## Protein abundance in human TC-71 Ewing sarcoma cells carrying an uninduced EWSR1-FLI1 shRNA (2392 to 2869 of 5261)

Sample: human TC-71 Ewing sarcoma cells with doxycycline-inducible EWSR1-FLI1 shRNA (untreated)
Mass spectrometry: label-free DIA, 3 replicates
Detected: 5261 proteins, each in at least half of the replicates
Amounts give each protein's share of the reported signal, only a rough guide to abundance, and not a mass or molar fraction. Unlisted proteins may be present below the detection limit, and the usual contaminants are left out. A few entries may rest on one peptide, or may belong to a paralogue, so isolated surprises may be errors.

SCAMP2: 40 ppm; PTPN13: 40 ppm; STXBP2: 40 ppm; RHOG: 40 ppm; TXNL4A: 40 ppm; EXOSC1: 40 ppm; MTR: 40 ppm; EP400: 40 ppm; TRIM26: 40 ppm; NUSAP1: 40 ppm; WDR70: 40 ppm; UBE3C: 40 ppm; SPEN: 40 ppm; PBDC1: 40 ppm; EMC2: 40 ppm; RTCA: 40 ppm; SORL1: 40 ppm; MYOF: 40 ppm; IRF2BP2: 40 ppm; TLE3: 40 ppm; PDCD6: 39 ppm; DDX49: 39 ppm; UTP6: 39 ppm; PDLIM7: 39 ppm; NUP37: 39 ppm; VPS16: 39 ppm; TRMT6: 39 ppm; H1-2: 39 ppm.
FLAD1: 39 ppm; CXADR: 39 ppm; ADAM17: 39 ppm; INTS13: 39 ppm; MFF: 39 ppm; DNPEP: 39 ppm; MAP7D1: 39 ppm; AKAP8L: 39 ppm; SETD3: 39 ppm; MVD: 39 ppm; HAS1: 39 ppm; SWAP70: 39 ppm; ANKLE2: 39 ppm; BUD31: 39 ppm; FKBP1A: 39 ppm; APOBEC3C: 39 ppm; VAC14: 39 ppm; GALM: 39 ppm; EXOC7: 38 ppm; BLVRB: 38 ppm; PECAM1: 38 ppm; CEP350: 38 ppm; GFUS: 38 ppm; ATP6V0D1: 38 ppm; BLVRA: 38 ppm; ERLIN1: 38 ppm; PRPSAP1: 38 ppm; RAP1A: 38 ppm.
RMDN3: 38 ppm; GNL3L: 38 ppm; AK5: 38 ppm; EMILIN1: 38 ppm; LRP1: 38 ppm; VPS26B: 38 ppm; TBC1D4: 38 ppm; ATP6V1H: 38 ppm; DDX41: 38 ppm; NUDCD3: 38 ppm; PALB2: 38 ppm; GNG5: 38 ppm; NGDN: 38 ppm; EMG1: 38 ppm; MTIF2: 38 ppm; UBLCP1: 38 ppm; CKAP2: 38 ppm; FNTA: 38 ppm; EPS15L1: 38 ppm; RER1: 38 ppm; EPN3: 38 ppm; AIP: 38 ppm; SNX17: 38 ppm; CHAF1A: 38 ppm; AFG2B: 37 ppm; PITPNA: 37 ppm; ELOVL5: 37 ppm; RMDN1: 37 ppm.
MED23: 37 ppm; CROCC: 37 ppm; SDCBP: 37 ppm; MLH1: 37 ppm; PPP1R14B: 37 ppm; KIF1B: 37 ppm; ERGIC3: 37 ppm; NIP7: 37 ppm; MRPL46: 37 ppm; CGN: 37 ppm; RHEB: 37 ppm; LEMD3: 37 ppm; ARL6IP5: 37 ppm; ZNF622: 37 ppm; RRP8: 37 ppm; SNRPB: 37 ppm; GALNT1: 37 ppm; NF1: 37 ppm; AATF: 37 ppm; RIC1: 37 ppm; MORF4L2: 37 ppm; CRK: 37 ppm; OXR1: 37 ppm; CARM1: 37 ppm; PUM1: 37 ppm; PYCR2: 37 ppm; NDUFA7: 37 ppm; PEF1: 37 ppm.
CISD1: 36 ppm; POLRMT: 36 ppm; PLOD3: 36 ppm; ABCF3: 36 ppm; BRI3BP: 36 ppm; AFG2A: 36 ppm; UBE2S: 36 ppm; PPIH: 36 ppm; SEC23B: 36 ppm; ISOC2: 36 ppm; EIF3C: 36 ppm; RLIG1: 36 ppm; ITM2A: 36 ppm; ST13: 36 ppm; RBM5: 36 ppm; LSM14B: 36 ppm; LLPH: 36 ppm; ARL8B: 36 ppm; MORF4L1: 36 ppm; MRRF: 36 ppm; SIPA1: 36 ppm; ERH: 36 ppm; COX7A2: 36 ppm; CCDC124: 36 ppm; CHD8: 36 ppm; MCCC1: 36 ppm; MRPS10: 36 ppm; PRIM1: 36 ppm.
CHID1: 36 ppm; NDUFS8: 36 ppm; DRAP1: 36 ppm; TRIM33: 35 ppm; ARIH1: 35 ppm; GLYR1: 35 ppm; PRPSAP2: 35 ppm; SPTLC1: 35 ppm; LZTFL1: 35 ppm; HERC4: 35 ppm; IFT25: 35 ppm; AASS: 35 ppm; DDX3Y: 35 ppm; FAM3C: 35 ppm; NSMCE3: 35 ppm; RABGAP1: 35 ppm; IPO11: 35 ppm; GALE: 35 ppm; NUDT1: 35 ppm; RCL1: 35 ppm; MRPL12: 35 ppm; ZNF766: 35 ppm; SMARCD2: 35 ppm; PELO: 35 ppm; POLE3: 35 ppm; CDKN2AIP: 35 ppm; STX12: 35 ppm; TP53I3: 35 ppm.
PPP1R9B: 35 ppm; MT-ATP6: 35 ppm; LACTB2: 35 ppm; VIL1: 35 ppm; SOAT1: 34 ppm; MACROD1: 34 ppm; ACOX1: 34 ppm; METTL3: 34 ppm; PMM2: 34 ppm; KIFBP: 34 ppm; CNOT3: 34 ppm; POLE: 34 ppm; FBN2: 34 ppm; C8orf33: 34 ppm; TLR2: 34 ppm; MTX2: 34 ppm; ZBTB11: 34 ppm; MPDU1: 34 ppm; MGST3: 34 ppm; KIFC1: 34 ppm; PPP4R3A: 34 ppm; MAP4K4: 34 ppm; RAB34: 34 ppm; ERCC3: 34 ppm; PDIA5: 34 ppm; BPI: 34 ppm; PCLAF: 34 ppm; INF2: 34 ppm.
ITGA1: 34 ppm; FIP1L1: 33 ppm; DDX31: 33 ppm; QDPR: 33 ppm; UQCRQ: 33 ppm; EXD2: 33 ppm; RBM42: 33 ppm; ACAP2: 33 ppm; DCAF1: 33 ppm; SCAF11: 33 ppm; MRPL22: 33 ppm; ESCO1: 33 ppm; RAPH1: 33 ppm; PQBP1: 33 ppm; PLK1: 33 ppm; MRPL14: 33 ppm; ADAM15: 33 ppm; SEC11C: 33 ppm; SH3D19: 33 ppm; ACTR10: 33 ppm; DHX40: 33 ppm; MRPL21: 33 ppm; INTS6: 33 ppm; CTDSPL2: 33 ppm; ATP6V1G1: 33 ppm; BRD2: 33 ppm; ADI1: 33 ppm; PIK3C2A: 33 ppm.
PRMT3: 33 ppm; PIGK: 33 ppm; CD163L1: 32 ppm; LASP1: 32 ppm; EXOSC5: 32 ppm; SAMD1: 32 ppm; GNPDA1: 32 ppm; TNKS1BP1: 32 ppm; TFB1M: 32 ppm; TRIM5: 32 ppm; BPNT2: 32 ppm; ENO3: 32 ppm; CHD3: 32 ppm; STX6: 32 ppm; SLC4A2: 32 ppm; TMOD3: 32 ppm; ZC3HC1: 32 ppm; GABPA: 32 ppm; SMNDC1: 32 ppm; TMEM126A: 32 ppm; BNIP1: 32 ppm; GRPEL1: 32 ppm; PSMG1: 32 ppm; AGRN: 32 ppm; PLA2G4A: 32 ppm; IMP4: 32 ppm; WDR46: 32 ppm; RPS4Y1: 32 ppm.
HIBADH: 32 ppm; GALNT7: 32 ppm; ACY1: 32 ppm; RAB43: 32 ppm; MYO5C: 32 ppm; ZMAT2: 32 ppm; PAK1IP1: 32 ppm; TSC2: 32 ppm; MRPL9: 32 ppm; RPS6KA3: 32 ppm; MIA2: 32 ppm; RTF2: 32 ppm; PNKP: 32 ppm; RHOC: 32 ppm; BRD3: 32 ppm; ATL2: 32 ppm; PPP3R1: 32 ppm; CMSS1: 32 ppm; ISOC1: 32 ppm; MRPL17: 31 ppm; HTATIP2: 31 ppm; GIT2: 31 ppm; CHMP2A: 31 ppm; SAMHD1: 31 ppm; M6PR: 31 ppm; UBE2T: 31 ppm; NAPA: 31 ppm; KMT2C: 31 ppm.
TMCO1: 31 ppm; XRCC1: 31 ppm; ELOB: 31 ppm; CPNE4: 31 ppm; ACSL4: 31 ppm; MRPS25: 31 ppm; UBE4A: 31 ppm; MTMR6: 31 ppm; ISG15: 31 ppm; CDK4: 31 ppm; YTHDC1: 31 ppm; GSPT2: 31 ppm; GAK: 31 ppm; WDR45: 31 ppm; PDE3A: 31 ppm; IFT88: 31 ppm; SEPTIN6: 31 ppm; KEAP1: 31 ppm; LAMP2: 31 ppm; MRPS11: 31 ppm; PRKAA1: 31 ppm; ROCK2: 31 ppm; RSF1: 31 ppm; PPP2CA: 31 ppm; GPX8: 31 ppm; ORC2: 31 ppm; UPF2: 31 ppm; SMARCE1: 31 ppm.
PANK4: 31 ppm; MRPS28: 31 ppm; LIG1: 30 ppm; CD59: 30 ppm; SYNGR2: 30 ppm; RPP30: 30 ppm; NCK1: 30 ppm; NUP210: 30 ppm; NCSTN: 30 ppm; SPATS2: 30 ppm; SUMF2: 30 ppm; LSM12: 30 ppm; SLC27A4: 30 ppm; QKI: 30 ppm; AAK1: 30 ppm; YJU2: 30 ppm; SMC5: 30 ppm; CNOT2: 30 ppm; SCLY: 30 ppm; SRPK2: 30 ppm; GET4: 30 ppm; TXLNG: 30 ppm; CLCC1: 30 ppm; BROX: 30 ppm; SUFU: 30 ppm; HMBS: 30 ppm; TFB2M: 30 ppm; SYNJ2BP: 30 ppm.
ICAM1: 30 ppm; ATAD1: 30 ppm; OSTC: 30 ppm; STAM: 30 ppm; NOM1: 30 ppm; ILKAP: 30 ppm; MYO6: 30 ppm; TTC5: 30 ppm; KRI1: 30 ppm; SEC62: 30 ppm; ADISSP: 30 ppm; MAPK8IP3: 30 ppm; ATAD2: 30 ppm; MRPL40: 30 ppm; DPP8: 30 ppm; CBX8: 30 ppm; INTS7: 30 ppm; GIPC1: 30 ppm; NEDD1: 30 ppm; PSAP: 30 ppm; RTN1: 30 ppm; PREB: 30 ppm; CSNK2A1: 29 ppm; IWS1: 29 ppm; POLR1E: 29 ppm; TUBGCP2: 29 ppm; UBQLN2: 29 ppm; CTH: 29 ppm.
COG7: 29 ppm; MAN1A2: 29 ppm; CDC42BPB: 29 ppm; DNAJB6: 29 ppm; CEP290: 29 ppm; NARS2: 29 ppm; AP2S1: 29 ppm; TMED4: 29 ppm; MMRN2: 29 ppm; GLDC: 29 ppm; MAPK3: 29 ppm; ESCO2: 29 ppm; PPP3CA: 29 ppm; NDUFA8: 29 ppm; PCYT2: 29 ppm; DRG2: 29 ppm; AK1: 29 ppm; RPRD1A: 29 ppm; GYG1: 29 ppm; VAV2: 29 ppm; BTK: 29 ppm; YTHDF3: 28 ppm; SAR1B: 28 ppm; PIK3CD: 28 ppm; NBAS: 28 ppm; CYP4F22: 28 ppm; PTPRF: 28 ppm; RAP2B: 28 ppm.
GCC2: 28 ppm; ATR: 28 ppm; TPM1: 28 ppm; AAMP: 28 ppm; MTCH1: 28 ppm; EMC7: 28 ppm; PDCD4: 28 ppm; CARMIL2: 28 ppm; PFDN5: 28 ppm; VPS11: 28 ppm; STOM: 28 ppm; FMR1: 28 ppm; NOP9: 28 ppm; PAK4: 28 ppm; GOLGA2: 28 ppm; KDM2A: 28 ppm; C11orf98: 28 ppm; ZC3H4: 28 ppm; ANKRD17: 28 ppm; EXOSC4: 28 ppm; NIPBL: 28 ppm; LRWD1: 28 ppm; USP8: 28 ppm; AKAP1: 28 ppm; DICER1: 28 ppm; DIAPH3: 28 ppm; PPM1F: 28 ppm; NOMO2: 28 ppm.
EMC4: 28 ppm; TSPYL5: 28 ppm; TAB1: 28 ppm; RAB11B: 28 ppm; SEC14L1: 28 ppm; SLC5A6: 28 ppm; DNMT3A: 28 ppm; RBBP6: 28 ppm; SYNM: 27 ppm; PHF14: 27 ppm; ILK: 27 ppm; FNBP4: 27 ppm; PRTFDC1: 27 ppm; TWF2: 27 ppm; MBP: 27 ppm; FASTKD2: 27 ppm; PLEKHA7: 27 ppm; IMP3: 27 ppm; EXOC6: 27 ppm; RCC1L: 27 ppm; MRPS30: 27 ppm; DPP9: 27 ppm; DIS3L2: 27 ppm; AKAP13: 27 ppm; STRIP1: 27 ppm; MYL6: 27 ppm; EXOC6B: 27 ppm; CCDC51: 27 ppm.
NOP10: 27 ppm; GPKOW: 27 ppm; ACSS1: 27 ppm; BCKDHA: 27 ppm; MRPS15: 27 ppm; SMAD4: 27 ppm; NOP53: 27 ppm; CUSTOS: 27 ppm; OPLAH: 27 ppm; TFCP2: 27 ppm; VMA21: 27 ppm; KIF15: 27 ppm; UFC1: 27 ppm; DHPS: 27 ppm; DCUN1D5: 27 ppm; ATG4B: 27 ppm; LZIC: 27 ppm; ATP6AP2: 27 ppm; TMA16: 26 ppm; NIN: 26 ppm; CD2AP: 26 ppm; REEP5: 26 ppm; MMGT1: 26 ppm; SMYD5: 26 ppm; FOXK1: 26 ppm; RPIA: 26 ppm; ARFIP1: 26 ppm; MORC2: 26 ppm.
TTC27: 26 ppm; GSK3B: 26 ppm.